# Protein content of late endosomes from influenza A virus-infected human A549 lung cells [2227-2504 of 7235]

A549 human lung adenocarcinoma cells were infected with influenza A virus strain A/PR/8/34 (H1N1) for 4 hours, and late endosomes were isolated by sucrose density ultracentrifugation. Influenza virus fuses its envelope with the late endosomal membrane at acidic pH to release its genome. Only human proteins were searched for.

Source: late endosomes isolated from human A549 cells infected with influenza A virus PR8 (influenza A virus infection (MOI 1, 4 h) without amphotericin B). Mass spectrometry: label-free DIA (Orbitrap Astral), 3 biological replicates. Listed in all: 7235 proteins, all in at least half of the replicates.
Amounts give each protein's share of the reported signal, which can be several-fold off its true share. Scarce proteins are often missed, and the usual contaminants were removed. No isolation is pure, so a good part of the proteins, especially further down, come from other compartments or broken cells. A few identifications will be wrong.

PFDN6 (Prefoldin subunit 6) [O15212]: 40 ppm; EMB (Embigin) [Q6PCB8]: 40 ppm; EIF3G (Eukaryotic translation initiation factor 3 subunit G) [O75821]: 40 ppm; SMC3 (Structural maintenance of chromosomes protein 3) [Q9UQE7]: 40 ppm; ABCF1 (ATP-binding cassette sub-family F member 1) [Q8NE71]: 40 ppm; EIF5A (Eukaryotic translation initiation factor 5A-1) [P63241]: 40 ppm; AFDN (Afadin) [P55196]: 40 ppm; CCDC47 (PAT complex subunit CCDC47) [Q96A33]: 40 ppm; TUBB6 (Tubulin beta-6 chain) [Q9BUF5]: 40 ppm; TMEM245 (Transmembrane protein 245) [Q9H330]: 40 ppm; CCDC124 (Coiled-coil domain-containing protein 124) [Q96CT7]: 40 ppm; SLC39A14 (Metal cation symporter ZIP14) [Q15043]: 40 ppm; PTPRE (Receptor-type tyrosine-protein phosphatase epsilon) [P23469]: 40 ppm; SPG11 (Spatacsin) [Q96JI7]: 40 ppm; PRAG1 (Inactive tyrosine-protein kinase PRAG1) [Q86YV5]: 40 ppm; LSAMP (Limbic system-associated membrane protein) [Q13449]: 40 ppm; POGLUT1 (Protein O-glucosyltransferase 1) [Q8NBL1]: 40 ppm; ALOXE3 (Hydroperoxide isomerase ALOXE3) [Q9BYJ1]: 39 ppm; PTGR2 (Prostaglandin reductase 2) [Q8N8N7]: 39 ppm; DIPK2A (Divergent protein kinase domain 2A) [Q8NDZ4]: 39 ppm; NT5C2 (Cytosolic purine 5'-nucleotidase) [P49902]: 39 ppm; CHID1 (Chitinase domain-containing protein 1) [Q9BWS9]: 39 ppm; TBK1 (Serine/threonine-protein kinase TBK1) [Q9UHD2]: 39 ppm; B4GALT4 (Beta-1,4-galactosyltransferase 4) [O60513]: 39 ppm; DDX42 (ATP-dependent RNA helicase DDX42) [Q86XP3]: 39 ppm; SNRPA1 (U2 small nuclear ribonucleoprotein A') [P09661]: 39 ppm; EPS8 (Epidermal growth factor receptor kinase substrate 8) [Q12929]: 39 ppm; TNS4 (Tensin-4) [Q8IZW8]: 39 ppm; COPS8 (COP9 signalosome complex subunit 8) [Q99627]: 39 ppm; FKBP9 (Peptidyl-prolyl cis-trans isomerase FKBP9) [O95302]: 39 ppm.
SH3KBP1 (SH3 domain-containing kinase-binding protein 1) [Q96B97]: 39 ppm; NCAPD2 (Condensin complex subunit 1) [Q15021]: 39 ppm; STX2 (Syntaxin-2) [P32856]: 39 ppm; DUSP23 (Dual specificity protein phosphatase 23) [Q9BVJ7]: 39 ppm; PGAM5 (Serine/threonine-protein phosphatase PGAM5, mitochondrial) [Q96HS1]: 39 ppm; AMFR (E3 ubiquitin-protein ligase AMFR) [Q9UKV5]: 39 ppm; MT-ATP6 (ATP synthase F(0) complex subunit a) [P00846]: 39 ppm; B3KNG6 (cDNA FLJ14554 fis, clone NT2RM2001839, highly similar to Calumenin): 39 ppm; UQCRQ (Cytochrome b-c1 complex subunit 8) [O14949]: 39 ppm; ARFRP1 (ADP-ribosylation factor-related protein 1) [Q13795]: 39 ppm; MPP2 (MAGUK p55 subfamily member 2) [Q14168]: 39 ppm; HID1 (Protein HID1) [Q8IV36]: 39 ppm; GPR108 (Protein GPR108) [Q9NPR9]: 39 ppm; ROR1 (Inactive tyrosine-protein kinase transmembrane receptor ROR1) [Q01973]: 39 ppm; ADRA1B (Alpha-1B adrenergic receptor) [P35368]: 39 ppm; PRR4 (Proline-rich protein 4) [Q16378]: 39 ppm; PTGES3 (Prostaglandin E synthase 3) [Q15185]: 39 ppm; CTNNA2 (Catenin alpha-2) [P26232]: 39 ppm; SRP68 (Signal recognition particle subunit SRP68) [Q9UHB9]: 39 ppm; GCN1 (Stalled ribosome sensor GCN1) [Q92616]: 39 ppm; LDLR (Low-density lipoprotein receptor) [P01130]: 39 ppm; PABPC4 (Polyadenylate-binding protein 4) [Q13310]: 39 ppm; SNX16 (Sorting nexin-16) [P57768]: 39 ppm; PICALM (Phosphatidylinositol-binding clathrin assembly protein) [Q13492]: 38 ppm; DENR (Density-regulated protein) [O43583]: 38 ppm; NUP205 (Nuclear pore complex protein Nup205) [Q92621]: 38 ppm; STAT3 (Signal transducer and activator of transcription 3) [P40763]: 38 ppm; ODR4 (Protein odr-4 homolog) [Q5SWX8]: 38 ppm; TBC1D2B (TBC1 domain family member 2B) [Q9UPU7]: 38 ppm; BROX (BRO1 domain-containing protein BROX) [Q5VW32]: 38 ppm.
MICAL3 ([F-actin]-monooxygenase MICAL3) [Q7RTP6]: 38 ppm; TNFAIP3 (Tumor necrosis factor alpha-induced protein 3) [P21580]: 38 ppm; TTC7B (Tetratricopeptide repeat protein 7B) [Q86TV6]: 38 ppm; HNRNPH1 (Heterogeneous nuclear ribonucleoprotein H) [P31943]: 38 ppm; ZFYVE26 (Zinc finger FYVE domain-containing protein 26) [Q68DK2]: 38 ppm; UNC45A (Protein unc-45 homolog A) [Q9H3U1]: 38 ppm; ILVBL (2-hydroxyacyl-CoA lyase 2) [A1L0T0]: 38 ppm; PGAP4 (GPI-N-acetylgalactosamine transferase PGAP4) [Q9BRR3]: 38 ppm; EFR3B (Protein EFR3 homolog B) [Q9Y2G0]: 38 ppm; KHSRP (Far upstream element-binding protein 2) [Q92945]: 38 ppm; SEC16A (Protein transport protein Sec16A) [O15027]: 38 ppm; NCBP1 (Nuclear cap-binding protein subunit 1) [Q09161]: 38 ppm; ACO2 (Aconitate hydratase, mitochondrial) [Q99798]: 38 ppm; USP5 (Ubiquitin carboxyl-terminal hydrolase 5) [P45974]: 38 ppm; DDX21 (Nucleolar RNA helicase 2) [Q9NR30]: 38 ppm; CDC123 (Translation initiation factor eIF2 assembly protein) [O75794]: 38 ppm; MGAT1 (Alpha-1,3-mannosyl-glycoprotein 2-beta-N-acetylglucosaminyltransferase) [P26572]: 38 ppm; STIM1 (Stromal interaction molecule 1) [Q13586]: 38 ppm; LRRC8D (Volume-regulated anion channel subunit LRRC8D) [Q7L1W4]: 38 ppm; LRP8 (Low-density lipoprotein receptor-related protein 8) [Q14114]: 38 ppm; UBR4 (E3 ubiquitin-protein ligase UBR4) [Q5T4S7]: 38 ppm; DAPK1 (Death-associated protein kinase 1) [P53355]: 38 ppm; ECM1 (Extracellular matrix protein 1) [Q16610]: 38 ppm; MIA3 (Transport and Golgi organization protein 1 homolog) [Q5JRA6]: 38 ppm; LAP3 (Cytosol aminopeptidase) [P28838]: 38 ppm; NBAS (NBAS subunit of NRZ tethering complex) [A2RRP1]: 38 ppm; SF3B4 (Splicing factor 3B subunit 4) [Q15427]: 38 ppm; DTX2 (Probable E3 ubiquitin-protein ligase DTX2) [Q86UW9]: 38 ppm; VMA12 (Vacuolar ATPase assembly protein VMA12) [Q8N511]: 38 ppm; WASH3P/WASH2P (Putative WAS protein family homolog 3) [C4AMC7]: 38 ppm.
STRN3 (Striatin-3) [Q13033]: 37 ppm; CFAP20 (Cilia- and flagella-associated protein 20) [Q9Y6A4]: 37 ppm; RBBP7 (Histone-binding protein RBBP7) [Q16576]: 37 ppm; GDE1 (Glycerophosphodiester phosphodiesterase 1) [Q9NZC3]: 37 ppm; EEF1A2 (Elongation factor 1-alpha 2) [Q05639]: 37 ppm; PDIA5 (Protein disulfide-isomerase A5) [Q14554]: 37 ppm; CTPS1 (CTP synthase 1) [P17812]: 37 ppm; TCERG1 (Transcription elongation regulator 1) [O14776]: 37 ppm; PDLIM1 (PDZ and LIM domain protein 1) [O00151]: 37 ppm; PDS5A (Sister chromatid cohesion protein PDS5 homolog A) [Q29RF7]: 37 ppm; SLC25A4 (ADP/ATP translocase 1) [P12235]: 37 ppm; C1S (Complement C1s subcomponent) [P09871]: 37 ppm; EIF4E (Eukaryotic translation initiation factor 4E) [P06730]: 37 ppm; LPGAT1 (Acyl-CoA:lysophosphatidylglycerol acyltransferase 1) [Q92604]: 37 ppm; ALG5 (Dolichyl-phosphate beta-glucosyltransferase) [Q9Y673]: 37 ppm; PLSCR4 (Phospholipid scramblase 4) [Q9NRQ2]: 37 ppm; GFUS (GDP-L-fucose synthase) [Q13630]: 37 ppm; SNRNP70 (U1 small nuclear ribonucleoprotein 70 kDa) [P08621]: 37 ppm; FEN1 (Flap endonuclease 1) [P39748]: 37 ppm; DYNC1LI1 (Cytoplasmic dynein 1 light intermediate chain 1) [Q9Y6G9]: 37 ppm; SCYL2 (SCY1-like protein 2) [Q6P3W7]: 37 ppm; MAN1B1 (Endoplasmic reticulum mannosyl-oligosaccharide 1,2-alpha-mannosidase) [Q9UKM7]: 37 ppm; NDUFV1 (NADH dehydrogenase [ubiquinone] flavoprotein 1, mitochondrial) [P49821]: 37 ppm; PLCH1 (1-phosphatidylinositol 4,5-bisphosphate phosphodiesterase eta-1) [Q4KWH8]: 37 ppm; ABHD16A (Phosphatidylserine lipase ABHD16A) [O95870]: 37 ppm; SLC20A2 (Sodium-dependent phosphate transporter 2) [Q08357]: 37 ppm; ANKRD27 (Ankyrin repeat domain-containing protein 27) [Q96NW4]: 37 ppm; RSL1D1 (Ribosomal L1 domain-containing protein 1) [O76021]: 37 ppm; APLP2 (Amyloid beta precursor like protein 2) [Q06481]: 37 ppm; NENF (Neudesin) [Q9UMX5]: 37 ppm.
ANKLE2 (Ankyrin repeat and LEM domain-containing protein 2) [Q86XL3]: 37 ppm; CLCN5 (H(+)/Cl(-) exchange transporter 5) [P51795]: 37 ppm; CAPRIN1 (Caprin-1) [Q14444]: 37 ppm; NTPCR (Cancer-related nucleoside-triphosphatase) [Q9BSD7]: 37 ppm; CENPB (Major centromere autoantigen B) [P07199]: 37 ppm; HSPA13 (Heat shock 70 kDa protein 13) [P48723]: 37 ppm; SEMA4C (Semaphorin-4C) [Q9C0C4]: 37 ppm; SREBF2 (Sterol regulatory element-binding protein 2) [Q12772]: 37 ppm; NAV2 (Neuron navigator 2) [Q8IVL1]: 36 ppm; NEB (Nebulin) [P20929]: 36 ppm; TRADD (Tumor necrosis factor receptor type 1-associated DEATH domain protein) [Q15628]: 36 ppm; NUMA1 (Nuclear mitotic apparatus protein 1) [Q14980]: 36 ppm; STX17 (Syntaxin-17) [P56962]: 36 ppm; FAM8A1 (Protein FAM8A1) [Q9UBU6]: 36 ppm; NME3 (Nucleoside diphosphate kinase 3) [Q13232]: 36 ppm; ENPP1 (Ectonucleotide pyrophosphatase/phosphodiesterase family member 1) [P22413]: 36 ppm; GBE1 (1,4-alpha-glucan-branching enzyme) [Q04446]: 36 ppm; SLC6A15 (Sodium-dependent neutral amino acid transporter B(0)AT2) [Q9H2J7]: 36 ppm; PDXDC1 (Pyridoxal-dependent decarboxylase domain-containing protein 1) [Q6P996]: 36 ppm; CRKL (Crk-like protein) [P46109]: 36 ppm; HUWE1 (E3 ubiquitin-protein ligase HUWE1) [Q7Z6Z7]: 36 ppm; SLC25A12 (Electrogenic aspartate/glutamate antiporter SLC25A12, mitochondrial) [O75746]: 36 ppm; VKORC1L1 (Vitamin K epoxide reductase complex subunit 1-like protein 1) [Q8N0U8]: 36 ppm; CHST3 (Carbohydrate sulfotransferase 3) [Q7LGC8]: 36 ppm; RAB11B (Ras-related protein Rab-11B) [Q15907]: 36 ppm; PPP2R5E (Serine/threonine-protein phosphatase 2A 56 kDa regulatory subunit epsilon isoform) [Q16537]: 36 ppm; SLC6A8 (Sodium- and chloride-dependent creatine transporter 1) [P48029]: 36 ppm; YKT6 (Synaptobrevin homolog YKT6) [O15498]: 36 ppm; STK26 (Serine/threonine-protein kinase 26) [Q9P289]: 36 ppm; LGR4 (Leucine-rich repeat-containing G-protein coupled receptor 4) [Q9BXB1]: 36 ppm.
PAQR5 (Membrane progestin receptor gamma) [Q9NXK6]: 36 ppm; ARL15 (ADP-ribosylation factor-like protein 15) [Q9NXU5]: 36 ppm; ADCY9 (Adenylate cyclase type 9) [O60503]: 36 ppm; NSMCE4A (Non-structural maintenance of chromosomes element 4 homolog A) [Q9NXX6]: 36 ppm; GPD2 (Glycerol-3-phosphate dehydrogenase, mitochondrial) [P43304]: 36 ppm; BAZ1A (Bromodomain adjacent to zinc finger domain protein 1A) [Q9NRL2]: 36 ppm; PTPRM (Receptor-type tyrosine-protein phosphatase mu) [P28827]: 36 ppm; SERPINA3 (Alpha-1-antichymotrypsin) [P01011]: 36 ppm; GDA (Guanine deaminase) [Q9Y2T3]: 36 ppm; UCHL5 (Ubiquitin carboxyl-terminal hydrolase isozyme L5) [Q9Y5K5]: 36 ppm; NEDD4L (E3 ubiquitin-protein ligase NEDD4-like) [Q96PU5]: 36 ppm; PSMD5 (26S proteasome non-ATPase regulatory subunit 5) [Q16401]: 36 ppm; CYFIP2 (Cytoplasmic FMR1-interacting protein 2) [Q96F07]: 36 ppm; CDC42EP1 (Cdc42 effector protein 1) [Q00587]: 36 ppm; MACROH2A2 (Core histone macro-H2A.2) [Q9P0M6]: 36 ppm; UBAC2 (Ubiquitin-associated domain-containing protein 2) [Q8NBM4]: 36 ppm; PATJ (InaD-like protein) [Q8NI35]: 36 ppm; NEDD8 (Ubiquitin-like protein NEDD8) [Q15843]: 36 ppm; SLC37A4 (Glucose-6-phosphate exchanger SLC37A4) [O43826]: 36 ppm; PRPS2 (Ribose-phosphate pyrophosphokinase 2) [P11908]: 35 ppm; PPP2CB/PPP2CA (Serine/threonine-protein phosphatase 2A catalytic subunit beta isoform) [P62714]: 35 ppm; RHPN2 (Rhophilin-2) [Q8IUC4]: 35 ppm; ATXN10 (Ataxin-10) [Q9UBB4]: 35 ppm; TMEM214 (Transmembrane protein 214) [Q6NUQ4]: 35 ppm; HINT3 (Adenosine 5'-monophosphoramidase HINT3) [Q9NQE9]: 35 ppm; PLLP (Plasmolipin) [Q9Y342]: 35 ppm; PUF60 (Poly(U)-binding-splicing factor PUF60) [Q9UHX1]: 35 ppm; STK16 (Serine/threonine-protein kinase 16) [O75716]: 35 ppm; PPP2R5D (Serine/threonine-protein phosphatase 2A 56 kDa regulatory subunit delta isoform) [Q14738]: 35 ppm; PARD3 (Partitioning defective 3 homolog) [Q8TEW0]: 35 ppm.
NUP210 (Nuclear pore membrane glycoprotein 210) [Q8TEM1]: 35 ppm; BCLAF1 (Bcl-2-associated transcription factor 1) [Q9NYF8]: 35 ppm; HNRNPA0 (Heterogeneous nuclear ribonucleoprotein A0) [Q13151]: 35 ppm; GNE (Bifunctional UDP-N-acetylglucosamine 2-epimerase/N-acetylmannosamine kinase) [Q9Y223]: 35 ppm; DICER1 (Endoribonuclease Dicer) [Q9UPY3]: 35 ppm; TVP23B (Golgi apparatus membrane protein TVP23 homolog B) [Q9NYZ1]: 35 ppm; LSM6 (U6 snRNA-associated Sm-like protein LSm6) [P62312]: 35 ppm; DNAJB1 (DnaJ homolog subfamily B member 1) [P25685]: 35 ppm; CD320 (CD320 antigen) [Q9NPF0]: 35 ppm; SLC30A5 (Proton-coupled zinc antiporter SLC30A5) [Q8TAD4]: 35 ppm; SLC36A4 (Neutral amino acid uniporter 4) [Q6YBV0]: 35 ppm; WAC (WW domain-containing adapter protein with coiled-coil) [Q9BTA9]: 35 ppm; ZDHHC6 (Palmitoyltransferase ZDHHC6) [Q9H6R6]: 35 ppm; PMEPA1 (Protein TMEPAI) [Q969W9]: 35 ppm; PCYOX1L (Prenylcysteine oxidase 1-like) [Q8NBM8]: 35 ppm; FGF2 (Fibroblast growth factor 2) [P09038]: 35 ppm; NUCB2 (Nucleobindin-2) [P80303]: 35 ppm; NDST1 (Bifunctional heparan sulfate N-deacetylase/N-sulfotransferase 1) [P52848]: 35 ppm; NRDC (Nardilysin) [O43847]: 35 ppm; FERMT2 (Fermitin family homolog 2) [Q96AC1]: 35 ppm; SZT2 (KICSTOR complex protein SZT2) [Q5T011]: 35 ppm; PFDN4 (Prefoldin subunit 4) [Q9NQP4]: 34 ppm; PRKAA1 (5'-AMP-activated protein kinase catalytic subunit alpha-1) [Q13131]: 34 ppm; B4DL32 (cDNA FLJ59922, highly similar to Keratin, type II cytoskeletal 5): 34 ppm; ITM2B (Integral membrane protein 2B) [Q9Y287]: 34 ppm; CNNM2 (Metal transporter CNNM2) [Q9H8M5]: 34 ppm; NPM1 (Nucleophosmin) [P06748]: 34 ppm; HACL1 (2-hydroxyacyl-CoA lyase 1) [Q9UJ83]: 34 ppm; LSM12 (Protein LSM12) [Q3MHD2]: 34 ppm; DCAKD (Dephospho-CoA kinase domain-containing protein) [Q8WVC6]: 34 ppm.
FLII (Protein flightless-1 homolog) [Q13045]: 34 ppm; USP14 (Ubiquitin carboxyl-terminal hydrolase 14) [P54578]: 34 ppm; UQCRB (Cytochrome b-c1 complex subunit 7) [P14927]: 34 ppm; FOSL2 (Fos-related antigen 2) [P15408]: 34 ppm; MMP7 (Matrilysin) [P09237]: 34 ppm; MEGF8 (Multiple epidermal growth factor-like domains protein 8) [Q7Z7M0]: 34 ppm; NEU2 (Sialidase-2) [Q9Y3R4]: 34 ppm; PPP1R9B (Neurabin-2) [Q96SB3]: 34 ppm; THRAP3 (Thyroid hormone receptor-associated protein 3) [Q9Y2W1]: 34 ppm; NDUFB10 (NADH dehydrogenase [ubiquinone] 1 beta subcomplex subunit 10) [O96000]: 34 ppm; HACD2 (Very-long-chain (3R)-3-hydroxyacyl-CoA dehydratase 2) [Q6Y1H2]: 34 ppm; AKT1S1 (Proline-rich AKT1 substrate 1) [Q96B36]: 34 ppm; RABL3 (Rab-like protein 3) [Q5HYI8]: 34 ppm; OSBPL10 (Oxysterol-binding protein-related protein 10) [Q9BXB5]: 34 ppm; KLHL26 (Kelch-like protein 26) [Q53HC5]: 34 ppm; APH1B (Gamma-secretase subunit APH-1B) [Q8WW43]: 34 ppm; SNX12 (Sorting nexin-12) [Q9UMY4]: 34 ppm; IL13RA1 (Interleukin-13 receptor subunit alpha-1) [P78552]: 34 ppm; TOP2B (DNA topoisomerase 2-beta) [Q02880]: 34 ppm; COL4A2 (Collagen alpha-2(IV) chain) [P08572]: 34 ppm; KPNA3 (Importin subunit alpha-4) [O00505]: 34 ppm; ELFN2 (Protein phosphatase 1 regulatory subunit 29) [Q5R3F8]: 34 ppm; SMS (Spermine synthase) [P52788]: 34 ppm; PDHA1 (Pyruvate dehydrogenase E1 component subunit alpha, somatic form, mitochondrial) [P08559]: 34 ppm; PRKD2 (Serine/threonine-protein kinase D2) [Q9BZL6]: 34 ppm; U2AF2 (Splicing factor U2AF 65 kDa subunit) [P26368]: 34 ppm; ABCF2 (ATP-binding cassette sub-family F member 2) [Q9UG63]: 34 ppm; GET4 (Golgi to ER traffic protein 4 homolog) [Q7L5D6]: 34 ppm; BRI3BP (BRI3-binding protein) [Q8WY22]: 34 ppm; TARDBP (TAR DNA-binding protein 43) [Q13148]: 34 ppm.
SDR9C7 (Short-chain dehydrogenase/reductase family 9C member 7) [Q8NEX9]: 34 ppm; FUT8 (Alpha-(1,6)-fucosyltransferase) [Q9BYC5]: 34 ppm; HCFC1 (Host cell factor 1) [P51610]: 34 ppm; APPL1 (DCC-interacting protein 13-alpha) [Q9UKG1]: 34 ppm; ITPR3 (Inositol 1,4,5-trisphosphate-gated calcium channel ITPR3) [Q14573]: 34 ppm; SGTA (Small glutamine-rich tetratricopeptide repeat-containing protein alpha) [O43765]: 34 ppm; CBX3 (Chromobox protein homolog 3) [Q13185]: 34 ppm; NLRP2 (NACHT, LRR and PYD domains-containing protein 2) [Q9NX02]: 34 ppm; CUL3 (Cullin-3) [Q13618]: 34 ppm; INF2 (Inverted formin-2) [Q27J81]: 34 ppm; EIF3M (Eukaryotic translation initiation factor 3 subunit M) [Q7L2H7]: 33 ppm; RALY (RNA-binding protein Raly) [Q9UKM9]: 33 ppm; TMT1B (Thiol S-methyltransferase TMT1B) [Q6UX53]: 33 ppm; TRAPPC4 (Trafficking protein particle complex subunit 4) [Q9Y296]: 33 ppm; FDFT1 (Squalene synthase) [P37268]: 33 ppm; ERICH5 (Glutamate-rich protein 5) [Q6P6B1]: 33 ppm; ISYNA1 (Inositol-3-phosphate synthase 1) [Q9NPH2]: 33 ppm; PDCL3 (Phosducin-like protein 3) [Q9H2J4]: 33 ppm; TRIQK (Triple QxxK/R motif-containing protein) [Q629K1]: 33 ppm; UBE2I (SUMO-conjugating enzyme UBC9) [P63279]: 33 ppm; NFKB2 (Nuclear factor NF-kappa-B p100 subunit) [Q00653]: 33 ppm; UXS1 (UDP-glucuronic acid decarboxylase 1) [Q8NBZ7]: 33 ppm; HDGF (Hepatoma-derived growth factor) [P51858]: 33 ppm; SLC22A23 (Solute carrier family 22 member 23) [A1A5C7]: 33 ppm; AAAS (Aladin) [Q9NRG9]: 33 ppm; SARNP (SAP domain-containing ribonucleoprotein) [P82979]: 33 ppm; PRPF31 (U4/U6 small nuclear ribonucleoprotein Prp31) [Q8WWY3]: 33 ppm; ATG16L1 (Autophagy-related protein 16-1) [Q676U5]: 33 ppm; CSTB (Cystatin-B) [P04080]: 33 ppm; CLSTN1 (Calsyntenin-1) [O94985]: 33 ppm.
TBC1D17 (TBC1 domain family member 17) [Q9HA65]: 33 ppm; B7Z653 (cDNA FLJ61657, highly similar to Band 4.1-like protein 1): 33 ppm; B3GNT2 (N-acetyllactosaminide beta-1,3-N-acetylglucosaminyltransferase 2) [Q9NY97]: 33 ppm; EPHA5 (Ephrin type-A receptor 5) [P54756]: 33 ppm; IQGAP3 (Ras GTPase-activating-like protein IQGAP3) [Q86VI3]: 33 ppm; OGT (UDP-N-acetylglucosamine--peptide N-acetylglucosaminyltransferase 110 kDa subunit) [O15294]: 33 ppm; MYO18A (Unconventional myosin-XVIIIa) [Q92614]: 33 ppm; BAG6 (Large proline-rich protein BAG6) [P46379]: 33 ppm.